**Schizosaccharomyces pombe adk1 (Adenylate kinase)**

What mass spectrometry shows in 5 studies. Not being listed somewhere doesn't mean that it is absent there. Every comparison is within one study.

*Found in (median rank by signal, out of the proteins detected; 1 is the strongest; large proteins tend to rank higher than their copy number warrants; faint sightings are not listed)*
• cultured cells	#170 of 1800 (4 studies, 130 to 170)

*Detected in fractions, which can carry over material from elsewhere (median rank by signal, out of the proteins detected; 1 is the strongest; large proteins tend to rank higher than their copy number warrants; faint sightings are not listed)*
• cultured cells, culture medium	#50 of 2800 (1 study)

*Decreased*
• thiamine (6 h, slp1 repression) vs 0 h — fission yeast p41-nmt1:slp1 cells grown in EMM — 1.8× (n=4)